## LIMS2 (LIM and senescent cell antigen-like domains 2) in Sus scrofa

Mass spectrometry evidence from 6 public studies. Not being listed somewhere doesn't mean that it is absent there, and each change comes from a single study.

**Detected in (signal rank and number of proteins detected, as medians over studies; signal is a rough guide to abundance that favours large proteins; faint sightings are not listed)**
• artery	#310 of 2100 (1 study)
• lung	#810 of 6100 (1 study)
• glomerulus	#560 of 1400 (1 study)
• right ventricle	#1700 of 5000 (1 study)
• left atrium	#1900 of 5200 (1 study)
• left ventricle	#2000 of 5000 (1 study)
• right atrium	#2200 of 5200 (1 study)
• lung lower lobe	#1800 of 3200 (1 study)
• lung upper lobe	#2000 of 2900 (1 study)
• longissimus dorsi muscle	#3300 of 5100 (1 study)

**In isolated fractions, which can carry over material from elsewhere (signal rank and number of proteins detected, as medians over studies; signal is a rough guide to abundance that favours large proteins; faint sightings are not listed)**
• artery, decellularized extracellular matrix	#660 of 2400 (1 study)